# Homo sapiens ERCC4 DNA repair endonuclease XPF [Q92889]

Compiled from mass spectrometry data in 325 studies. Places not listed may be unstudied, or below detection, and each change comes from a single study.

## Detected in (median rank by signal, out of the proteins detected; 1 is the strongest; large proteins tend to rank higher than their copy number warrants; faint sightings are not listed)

  AMO-1 cells | #550 of 5300 (1 study)
  SCaBER cells | #1600 of 5400 (1 study)
  cervical squamous cell carcinoma cells | #2100 of 6300 (1 study)
  D283 Med cells | #2800 of 9600 (1 study)
  JJN-3 cells | #2700 of 8400 (1 study)
  NALM-6 cells | #2600 of 8100 (1 study)
  NCI-H929 cells | #2800 of 8500 (1 study)
  A549 cells (Homo sapiens with Simian adenovirus Y25 with Severe acute respiratory syndrome coronavirus 2) | #2500 of 6400 (1 study)
  HFFF-TERT fibroblasts (Homo sapiens with Human betaherpesvirus 5) | #2700 of 7800 (1 study)
  MM.1S cells | #2600 of 7000 (3 studies, 390 to 4300)
  MD55A3 cells | #2800 of 7700 (1 study)
  iPSC-derived cardiomyocytes | #3400 of 11000 (1 study)
  Ewing sarcoma xenograft tumors (Homo sapiens with Mus musculus) | #2500 of 5600 (1 study)
  T2 cells | #2300 of 4700 (1 study)
  teratoma | #2000 of 3400 (1 study)
  THP-1 macrophages (Homo sapiens with Vaccinia virus) | #2900 of 7200 (1 study)
  iPSC-derived neuronal cells | #3000 of 7600 (1 study)
  PSN1 cells | #3300 of 8900 (1 study)
  A549-hACE2 cells (Homo sapiens with Severe acute respiratory syndrome coronavirus 2) | #2900 of 6700 (1 study)
  lymphoma cell lines | #3400 of 9100 (1 study)
  HL-60 cells | #2600 of 5300 (3 studies, 630 to 3800)
  Flp-In 293 cells | #3100 of 7700 (1 study)
  HFFF2 cells (Homo sapiens with Human betaherpesvirus 5) | #3000 of 6800 (1 study)
  OCI-Ly1 cells | #3200 of 7900 (1 study)
  fibroblasts (Homo sapiens with Human betaherpesvirus 5) | #3000 of 6900 (1 study)
  A549-hACE2 cells | #3000 of 6700 (1 study)
  differentiated neural progenitor cells | #2800 of 5900 (1 study)
  RC-K8 cells | #3300 of 7800 (1 study)
  PNT1A cells | #2700 of 5300 (1 study)
  HMy2.C1R cells | #3300 of 7700 (1 study)
  NB1 cells | #3400 of 8300 (2 studies, 2100 to 4800)
  HCCLM3 cells | #2900 of 5800 (1 study)
  HEK293T cells (Homo sapiens with Severe acute respiratory syndrome coronavirus 2) | #2800 of 5200 (1 study)
  A375 cells | #3100 of 6500 (8 studies, middle half 2800 to 3400)
  T-REx-293 cells | #3600 of 8900 (1 study)
  TIG-3 cells | #3200 of 6700 (1 study)
  cultured cancer cells | #3500 of 8300 (1 study)
  UM-UC-3 cells | #2800 of 5200 (1 study)
  THP-1 macrophages | #3100 of 6300 (2 studies, 2900 to 3300)
  enteroids | #3100 of 6300 (1 study)
  1321N1 cells | #4100 of 11000 (1 study)
  SNU-423 cells | #3200 of 6600 (1 study)
  HT-1080 cells | #3600 of 8500 (2 studies, 3000 to 4300)
  NCI-H2030 cells | #3200 of 6500 (2 studies, 1500 to 4900)
  SK-MEL-28 cells | #4100 of 11000 (1 study)
  LNCaP cells | #3200 of 6500 (4 studies, 2100 to 4600)
  brain endothelial cells | #3700 of 8500 (1 study)
  HEK293T cells | #3400 of 7100 (20 studies, middle half 2900 to 4000)
  Flp-In T-REx 293 cells | #3700 of 8300 (1 study)
  choroid plexus organoids | #3300 of 6300 (1 study)
  HFFF-TERT fibroblasts (Homo sapiens with human cytomegalovirus) | #3100 of 5800 (1 study)
  LS1034 cells | #3600 of 7900 (1 study)
  A549 cells (Homo sapiens with Influenza A virus) | #3800 of 8600 (3 studies, 3800 to 4200)
  HEK293 Flp-In cells | #3800 of 8400 (1 study)
  LNCaP AI cells | #3400 of 6700 (1 study)
  SUM159PT cells | #3400 of 6400 (3 studies, 3200 to 4500)
  liver endothelial cells | #3900 of 8400 (1 study)
  iPSC-derived neurons | #3700 of 7500 (4 studies, 2400 to 4900)
  MEL202 R625G-DEG cells | #3800 of 7900 (1 study)
  KM12 cells | #3500 of 6700 (1 study)
  cardiac endothelial cells | #3900 of 8400 (1 study)
  mesangial cells | #3500 of 6800 (1 study)
  iPSC-derived microglia | #3500 of 6700 (2 studies, 3000 to 3900)
  MKL-1 cells (Homo sapiens with Merkel cell polyomavirus) | #2700 of 3900 (1 study)
  kidney endothelial cells | #3900 of 8500 (1 study)
  OV81.2 cells | #3600 of 7200 (1 study)
  retinal pigment epithelium | #3600 of 7100 (1 study)
  lung endothelial cells | #4000 of 8500 (1 study)
  OVCAR-8 cells | #3500 of 6600 (1 study)
  trophectoderm-like cells | #4100 of 8600 (1 study)
  HEK293A cells | #2900 of 4400 (1 study)
  A673 cells | #3500 of 6300 (1 study)
  SEM cells | #4000 of 8100 (1 study)
  KBM-7 cells | #3800 of 7500 (1 study)
  cancer cell lines | #3700 of 6900 (2 studies, 3500 to 3900)
  HaCaT cells (Homo sapiens with Human alphaherpesvirus 1) | #3600 of 6600 (1 study)
  HCT116 cells | #4000 of 8300 (6 studies, 3400 to 5000)
  Hep3B2.1-7 cells | #3600 of 6600 (1 study)
  melanoma cells | #3800 of 7400 (1 study)
  MOLT-4 cells | #3500 of 6100 (1 study)
  MDA-MB-231-LM2 cells | #3300 of 5600 (1 study)
  blood outgrowth endothelial cells | #4100 of 8300 (1 study)
  T47D cells | #3500 of 6200 (2 studies, 3200 to 3900)
  T-ALL cells | #3900 of 7500 (1 study)
  293T cells (Homo sapiens with Severe acute respiratory syndrome coronavirus 2) | #3900 of 7600 (1 study)
  293T cells | #3900 of 7600 (1 study)
  U2OS cells | #3900 of 7500 (8 studies, middle half 3300 to 4500)
  A-498 cells | #3900 of 7400 (1 study)
  glioblastoma cells | #4200 of 8700 (2 studies, 4000 to 4500)
  NCI-H660 cells | #4400 of 9500 (1 study)
  143B cells | #3100 of 4500 (1 study)
  glioma stem cells | #4200 of 8500 (2 studies, 4000 to 4500)
  foreskin fibroblasts | #4300 of 9000 (1 study)
  cultured breast cell line | #3800 of 6900 (1 study)
  cerebral organoids | #3900 of 7300 (2 studies, 3300 to 4600)
  ARPE-19 cells | #4200 of 8300 (1 study)
  THP-1 cells | #3300 of 5200 (2 studies, 2500 to 4100)
  A375R cells | #3500 of 5600 (1 study)
  dermal microvascular endothelial cells | #3700 of 6500 (1 study)
  GSC456 glioblastoma stem cells | #3900 of 7000 (1 study)
  SK-BR-3 cells | #3500 of 5600 (1 study)
  KYSE-270 cells | #4200 of 8300 (1 study)
  1BR3-hTERT cells | #4000 of 7400 (1 study)
  fibroblasts (Homo sapiens with human cytomegalovirus) | #3800 of 6600 (1 study)
  LM2 cells | #4000 of 7400 (1 study)
  OPM-2 cells | #4200 of 8100 (1 study)
  cancer-associated fibroblasts | #3800 of 6400 (1 study)
  iPSC-derived neural cells | #4300 of 8300 (1 study)
  A549 cells (Homo sapiens with Human adenovirus C serotype 5) | #3500 of 5600 (1 study)
  HEK293 cells | #4000 of 7100 (24 studies, middle half 3400 to 4600)
  aortic endothelial cells | #4400 of 8600 (1 study)
  pancreatic cancer cells | #4000 of 7000 (2 studies, 3500 to 4500)
  tumor pericytes | #3600 of 5600 (1 study)
  LPS141 cells | #4300 of 8200 (1 study)
  BT-549 cells | #4000 of 7000 (1 study)
  Huh7 cells (Homo sapiens with SARS coronavirus) | #3800 of 6500 (1 study)
  A549 cells | #4100 of 7300 (16 studies, middle half 3600 to 4500)
  mammary xenograft tumor (Homo sapiens with Mus musculus) | #4400 of 8300 (1 study)
  Huh7 cells (Homo sapiens with Severe acute respiratory syndrome coronavirus 2) | #4200 of 7600 (1 study)
  HFFF2 cells | #4000 of 6700 (1 study)
  HAP1 cells | #4100 of 7200 (7 studies, 3000 to 6500)
  TT cells | #4400 of 8100 (1 study)
  Huh7 cells | #4200 of 7600 (5 studies, 3500 to 6100)
  valve interstitial cells | #4200 of 7600 (1 study)
  BLM cells | #4300 of 7700 (1 study)
  BT-474 cells | #4300 of 7700 (2 studies, 3400 to 5200)
  Jurkat cells | #4200 of 7500 (8 studies, middle half 3000 to 4500)
  brain | #3900 of 6300 (1 study)
  U-87 MG cells | #4400 of 7900 (2 studies, 3900 to 4900)
  colon cancer cells | #3800 of 6100 (1 study)
  mesenchymal stem cells | #3900 of 6300 (1 study)
  TEX cells | #4000 of 6800 (1 study)
  RD cells | #4300 of 7700 (2 studies, 3500 to 5100)
  K562 cells | #4300 of 7500 (9 studies, middle half 3100 to 4900)
  EA.hy926 cells | #4400 of 7900 (2 studies, 4300 to 4600)
  iPSC-derived astrocytes (Homo sapiens with JC polyomavirus) | #4400 of 7600 (1 study)
  medulloblastoma tumor | #4600 of 8300 (1 study)
  NCI-H1568 cells | #4200 of 7200 (1 study)
  MOLM-13 cells | #4100 of 6600 (2 studies, 2700 to 5500)
  HMC3 cells | #4500 of 8100 (2 studies, 4000 to 5100)
  QBI-293 cells | #4200 of 7000 (1 study)
  JeKo-1 cells | #3800 of 5500 (1 study)
  naive T cells | #3800 of 5400 (1 study)
  HepG2 cells | #4600 of 8200 (7 studies, 2400 to 5400)
  PANC-1 cells | #4500 of 7800 (3 studies, 3400 to 5600)
  RPMI-8226 cells | #4000 of 6200 (2 studies, 3400 to 4700)
  Huh7 cells (Homo sapiens with MERS coronavirus) | #4300 of 6900 (1 study)
  placenta barrier model | #4400 of 7200 (1 study)
  MCF10A cells | #4100 of 6400 (2 studies, 3700 to 4600)
  U937 cells | #4300 of 6800 (2 studies, 4200 to 4400)
  OCI-AML3 cells | #4000 of 6000 (1 study)
  SD-1 cells | #3900 of 5700 (1 study)
  SK-N-BE(2) cells (Homo sapiens with Human alphaherpesvirus 3) | #3900 of 5600 (1 study)
  lentoid bodies | #4900 of 8700 (1 study)
  HaCaT cells | #4800 of 8400 (3 studies, 3500 to 5700)
  K029A cells | #4300 of 6600 (1 study)
  BE(2)-C cells | #4500 of 7400 (1 study)
  SH-SY5Y cells | #5000 of 8900 (6 studies, 3700 to 5600)
  MV4-11 cells | #4600 of 7700 (2 studies, 4200 to 5100)
  MCF7 cells | #4400 of 6900 (11 studies, middle half 3400 to 4700)
  MCF7 and T47D cells | #4500 of 7400 (1 study)
  Ishikawa cells | #4400 of 6800 (1 study)
  OCI-AML2 cells | #4100 of 6100 (1 study)
  GAMG cells | #4400 of 7000 (2 studies, 4300 to 4500)
  LP-1 cells | #4800 of 8100 (1 study)
  MIA PaCa-2 cells | #4300 of 6500 (2 studies, 4000 to 4600)
  22Rv1 cells | #4200 of 6300 (2 studies, 3500 to 4900)
  medulloblastoma | #4700 of 7700 (2 studies, 4500 to 4800)
  embryonic stem cells | #4800 of 8000 (2 studies, 4500 to 5000)
  H460 cells | #4300 of 6500 (1 study)
  PC-3 cells | #4600 of 7500 (4 studies, 2900 to 5400)
  U1 cells (Homo sapiens with Human immunodeficiency virus 1) | #4300 of 6400 (1 study)
  RKO cells | #4600 of 7300 (3 studies, 2200 to 4800)
  A549-ACE2 cells (Homo sapiens with Severe acute respiratory syndrome coronavirus 2) | #4300 of 6300 (1 study)
  induced pluripotent stem cells | #5000 of 8800 (2 studies, 4400 to 5700)
  HUVEC | #5100 of 8900 (2 studies, 3700 to 6400)
  hTERT RPE-1 cells | #4800 of 7800 (2 studies, 4300 to 5200)
  mobilized peripheral blood CD34+ cells | #4900 of 8300 (1 study)
  Merkel cell carcinoma xenograft tumor (Homo sapiens with Mus musculus) | #5600 of 11000 (1 study)
  CD4+ T cells | #4800 of 7700 (1 study)
  MFM223 and MDA-MB-231 cells | #4500 of 6900 (1 study)
  SKOV3-IP1 cells | #4300 of 6300 (1 study)
  leukemic stem/progenitor cells | #4800 of 7800 (1 study)
  COR-L24 cells | #5000 of 8500 (1 study)
  A549-ACE2 cells | #4300 of 6300 (1 study)
  colorectal cancer organoids | #4400 of 6400 (1 study)
  organotypic epidermis | #4500 of 6700 (1 study)
  SK-MEL-2 cells | #4500 of 6600 (1 study)
  liver sinusoidal endothelial cells | #4600 of 6800 (1 study)
  SU.86.86 cells | #5000 of 7900 (1 study)
  induced neurons | #4900 of 7600 (3 studies, 3800 to 6600)
  LS180 cells | #5800 of 11000 (1 study)
  giant cell tumor of bone cells | #4700 of 7000 (1 study)
  IMR-90 cells | #4900 of 7500 (1 study)
  Calu-3 cells (Homo sapiens with Severe acute respiratory syndrome coronavirus 2) | #4900 of 7400 (3 studies, 3100 to 4900)
  fibroblasts (Homo sapiens with Murine respirovirus) | #4800 of 7300 (1 study)
  ovarian tumor | #5300 of 8900 (1 study)
  DLD-1 cells | #5500 of 9300 (2 studies, 4900 to 6000)
  Calu-3 cells | #4900 of 7400 (2 studies, 4800 to 5000)
  fibroblasts | #4800 of 7300 (3 studies, 3600 to 5200)
  H441 cells | #4900 of 7600 (1 study)
  WM239A cells | #4800 of 7200 (1 study)
  prostate cancer cells | #5600 of 9600 (1 study)
  embryoid bodies | #5600 of 9500 (1 study)
  A431 cells | #5100 of 7900 (1 study)
  OV231 cells | #4900 of 7200 (1 study)
  bone marrow mesenchymal stem cells | #4900 of 7100 (1 study)
  A2780 cells | #5000 of 7600 (2 studies, 4900 to 5200)
  dermal fibroblasts | #4900 of 7200 (2 studies, 4100 to 5800)
  osteosarcoma cells | #4900 of 7100 (1 study)
  endothelial colony forming cells | #5400 of 8300 (1 study)
  SK-N-BE(2) cells | #5200 of 7600 (1 study)
  kidney tubular epithelial cells | #5700 of 9200 (1 study)
  Ewing sarcoma cells | #5100 of 7300 (1 study)
  SW620 cells | #5400 of 7900 (1 study)
  MDA-MB-231 cells | #5300 of 7700 (7 studies, 3400 to 5700)
  OVCAR-3 cells | #5700 of 8700 (2 studies, 5000 to 6400)
  SK-MEL-147 cells | #5500 of 8000 (1 study)
  iPSC-derived macrophages | #6100 of 9100 (1 study)
  SW480 cells | #6000 of 8800 (2 studies, 5700 to 6400)
  SNU-C5 cells (Homo sapiens with Escherichia coli) | #6200 of 9100 (1 study)
  MDA-MB-468 cells | #6800 of 11000 (1 study)

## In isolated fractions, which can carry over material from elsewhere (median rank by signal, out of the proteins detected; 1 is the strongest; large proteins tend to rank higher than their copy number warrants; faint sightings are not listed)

  AMO-1 cells, cell surface | #260 of 3400 (1 study)
  MM.1S cells, cell surface | #290 of 2900 (1 study)

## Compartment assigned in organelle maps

  nucleus | NCI-H1975 cells, NCI-H2009 cells, NCI-H727 cells, Flp-In 293 cells, SGBS preadipocytes, CFBE41o- cells

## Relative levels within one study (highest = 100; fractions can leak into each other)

  thyroid cancer cells 100, central nervous system cancer cell lines 74, pleura cancer cell lines 67, haematopoietic and lymphoid cancer cell lines 67, down to prostate cancer cell lines 45
  HEK293T cells 100, U2OS cells 86, RPE1 cells 76, HCT116 cells 53
  SK-MEL-2 cells 100, LPS141 cells 92, BLM cells 86, Jurkat cells 70, down to NCI-H1975 cells 33
  fractions of neural stem cells: nucleus 100, whole 56, cytosol 45
  fractions of HEK293T cells: REEP5-positive ER membrane vesicles 100, whole 67, microsomes 46

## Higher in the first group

  thalidomide-degrader-resistant vs parental — human A1847 ovarian cancer cells — 2.2x (n=4)
  heat shock vs control — crude chromatin fraction of human HEK293 cells — 3.2x (n=3)
  heat shock followed by recovery vs control — crude chromatin fraction of human HEK293 cells — 2.7x (n=3)
  HCMV infection (72 h) vs mock, in wild-type cells — human HFF-1 foreskin fibroblasts — 1.7x (n=4)
  HCMV infection (72 h) vs mock, in ZAP knockout cells — human HFF-1 foreskin fibroblasts — 1.5x (n=4)
  day 2 vs day 0 of neuronal differentiation — H9 human embryonic stem cells differentiating into induced neurons by NGN2 induction — 1.8x (n=2)
  day 4 vs day 0 of neuronal differentiation — H9 human embryonic stem cells differentiating into induced neurons by NGN2 induction — 2.5x (n=2)
  day 6 vs day 0 of neuronal differentiation — H9 human embryonic stem cells differentiating into induced neurons by NGN2 induction — 2.8x (n=2)
  day 8 vs day 0 of neuronal differentiation — H9 human embryonic stem cells differentiating into induced neurons by NGN2 induction — 2.7x (n=2); this study has 2 more such comparisons
  day 7 of neuronal induction vs undifferentiated iPSCs — human iPSC-derived cells carrying doxycycline-inducible NGN2, cultured feeder-free — 2.5x (n=3)
  day 14 of neuronal induction vs undifferentiated iPSCs — human iPSC-derived cells carrying doxycycline-inducible NGN2, cultured feeder-free — 2.5x (n=3)
  day 17 of differentiation vs day 0 — human induced pluripotent stem cells differentiated into keratinocytes in culture — 1.6x (n=5)
  day 3 of neuronal differentiation vs undifferentiated iPSCs — human KOLF2.1J iPSCs differentiated into neurons in culture — 2.6x (n=5)
  day 7 of neuronal differentiation vs undifferentiated iPSCs — human KOLF2.1J iPSCs differentiated into neurons in culture — 2.5x (n=5)
  day 10 of neuronal differentiation vs undifferentiated iPSCs — human KOLF2.1J iPSCs differentiated into neurons in culture — 2.4x (n=5)
  day 14 of neuronal differentiation vs undifferentiated iPSCs — human KOLF2.1J iPSCs differentiated into neurons in culture — 2.3x (n=5); this study has 2 more such comparisons
  day 9 of differentiation vs day 0 iPSCs — human Ff-I01 iPSCs differentiated into hepatocyte-like cells in 2D culture — 1.9x (n=3)
  chronic BRAF-inhibitor resistant vs parental, both DMSO-treated — human K029A melanoma cells — 1.6x (n=3)
  differentiation day 3 (72 h) vs proliferating myoblasts (day -1) — immortalized human KM155C25 skeletal muscle satellite cells — 1.3x (n=3)
  differentiation day 4 (96 h) vs proliferating myoblasts (day -1) — immortalized human KM155C25 skeletal muscle satellite cells — 1.3x (n=3)
  PMA-differentiated M0 macrophages vs undifferentiated THP-1 monocytes — PMA-differentiated human THP-1 macrophages vs human THP-1 cells — 1.5x (n=3)
  1 nM R1881 for 28 h vs DMSO — human VCaP prostate cancer cells after 2 days in hormone-deprived medium — 1.5x (n=3)
  etoposide-resistant WERI-ETOR vs parental WERI-RB1 — human WERI-RB1 retinoblastoma cells — 1.7x (n=5)

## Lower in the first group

  RTCB knockout vs non-targeting control, both pre-treated with interferon alpha — human A549 lung adenocarcinoma cells pre-treated with interferon alpha — 1.7x (n=4)
  doxycycline-induced EWSR1-ERG knockdown vs untreated — human EW-3 Ewing sarcoma cells with doxycycline-inducible EWSR1-ERG shRNA — 1.5x (n=3)
  AAV5 triple transfection (72 h) vs mock transfection — human FreeStyle 293-F (HEK293) suspension cells — 3.2x (n=3)
  COX6B1 knockout vs wild type — human HEK293 cells — 1.8x (n=3)
  FBXO31 D334N vs wild-type FBXO31, both induced with Shield-1 for 12 h — FBXO31-knockout human HEK293T cells carrying Shield-1-inducible DD-FLAG-FBXO31 — 1.6x (n=3)
  DMAG-17 (3 days) vs untreated — proliferative early-passage human IMR90 lung fibroblasts — 1.9x (n=3)
  iPSC 201B7 vs parental dermal fibroblasts — human induced pluripotent stem cells 201B7 vs human dermal fibroblasts HDF1388 in culture — 1.9x (n=3)
  apical-out suspension culture vs Matrigel culture, both in differentiation medium for 6 days — human jejunal enteroids derived from adult stem cells — 2.7x (n=4)
  heat shock (0 h recovery) vs mock shock — NP-40-soluble proteins of human K562 cells — 1.4x (n=3)
  palbociclib (7 days) vs DMSO, serum-free medium for the last 24 h — human MDA-MB-231 breast cancer cells — 1.3x (n=3)
  radioresistant OE33R vs parental radiosensitive OE33P — human OE33 oesophageal adenocarcinoma cells — 1.9x (n=4)
  RMC-7977 (168 h) vs DMSO — human PANC-1 pancreatic cancer cells — 2.2x (n=3)
  palbociclib alone (enlarged) vs palbociclib plus Torin1 for 6 days — human RPE1 cells arrested in G1 with palbociclib — 1.5x (n=3)
  reconditioning with whole blood vs decellularized — tissue-engineered human veins — 1.4x (n=15)
  aging vs control — human WI-38 fibroblast cells — 2.2x

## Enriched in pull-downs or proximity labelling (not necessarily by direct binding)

  GFP-ERCC1 pull-down vs GFP alone, untreated — anti-GFP pull-downs from human ERCC1-deficient cells expressing GFP constructs — 1900x (n=4)
  GFP-ERCC1 pull-down vs GFP alone, after UV — anti-GFP pull-downs from human ERCC1-deficient cells expressing GFP constructs — 1200x (n=4)
  GFP-ERCC1 R156W pull-down vs GFP alone, untreated — anti-GFP pull-downs from human ERCC1-deficient cells expressing GFP constructs — 330x (n=4)
  GFP-ERCC1 R156W pull-down vs GFP alone, after UV — anti-GFP pull-downs from human ERCC1-deficient cells expressing GFP constructs — 330x (n=4)
  PLK1-3HA pull-down vs control pull-down — anti-HA pull-downs from human cultured cells arrested in mitosis with nocodazole and treated with BI-2536 — 11x (n=6)
  anti-IGF2BP3 pull-down vs control IgG, tunicamycin — anti-IGF2BP3 or control IgG immunoprecipitates from human HCT116 cells — quantified only in IGF2BP3 tunicamycin (n=3)
  EYA4-APEX vs cytosolic APEX — APEX proximity-labelling streptavidin pull-downs from human HEK293 cells expressing mu-opioid receptor — 9.4x (n=3)
  ERCC1 pull-down vs control pull-down, untreated — anti-FLAG pull-downs from human MDA-MB-231 cells — quantified only in ERCC1 (n=3)
  ERCC1 pull-down vs control pull-down, both with etoposide — anti-FLAG pull-downs from human MDA-MB-231 cells — quantified only in ERCC1 etoposide (n=3)
  TurboID-TRIM52 pull-down vs TurboID-EGFP pull-down, both with epoxomicin — streptavidin pull-downs of biotinylated proteins from human RKO cells expressing TurboID-TRIM52 vs streptavidin pull-downs of biotinylated proteins from human RKO cells expressing TurboID-EGFP — 4.8x (n=3)
  YFP-PML pull-down vs wild-type control pull-down, both treated with 1 uM arsenic for 2 h — anti-GFP nanobody pull-downs from nuclear extracts of human U2OS cells — 37x (n=4)
  anti-SUMO2/3 IP vs control IgG IP, in wild-type cells — immunoprecipitates from human U2OS cells — quantified only in WT SUMO2/3 IP (n=3)
  anti-SUMO2/3 IP vs control IgG IP, in SENP3 knockout cells — immunoprecipitates from human U2OS cells — quantified only in KO SUMO2/3 IP (n=3)
  TRF2 ChIP vs IgG ChIP — anti-telomere-factor ChIP pull-downs of crosslinked chromatin from human U2OS cells — quantified only in TRF2 ChIP (n=4)
  telomere-targeting sgRNA vs GAL4 control sgRNA — dCas9-GFP pull-downs of crosslinked chromatin from human U2OS cells — 3.2x (n=4)
  TRF2 ChIP vs IgG ChIP — anti-TRF2 ChIP from crosslinked human U2OS cells vs anti-IgG ChIP from crosslinked human U2OS cells — quantified only in TRF2 ChIP (n=4)

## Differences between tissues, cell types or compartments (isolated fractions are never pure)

  FOXJ1-positive vs FOXJ1-negative epithelium — laser-microdissected epithelial cells from human fallopian tube lesions and high-grade serous carcinoma — 1.7x higher (n=25)
  foreskin fibroblasts vs H9 embryonic stem cells — Homo sapiens — 1.4x higher (n=3)
  foreskin fibroblasts vs HS980 embryonic stem cells — Homo sapiens — 1.7x higher (n=3)
  nuclear fraction vs cytoplasmic fraction — Homo sapiens HEK293F cells — 2.3x higher (n=4)
  microsomes vs cell lysate — human HEK293T cells expressing cleavable epitope-tagged REEP5 — 1.5x lower (n=3)
  nucleus vs whole cell input — human neural stem cells — 1.7x higher (n=4)
  nucleus vs cytosol — human neural stem cells — 2.1x higher (n=4)

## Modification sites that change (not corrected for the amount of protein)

  S520 phosphorylation (Q92889): cisplatin for 24 h vs untreated, V5-CT45 cells — human OVCAR5 ovarian cancer cells — 1.8x higher (n=4)
  S521 phosphorylation (Q92889): cisplatin for 24 h vs untreated, V5-CT45 cells — human OVCAR5 ovarian cancer cells — 1.9x higher (n=4)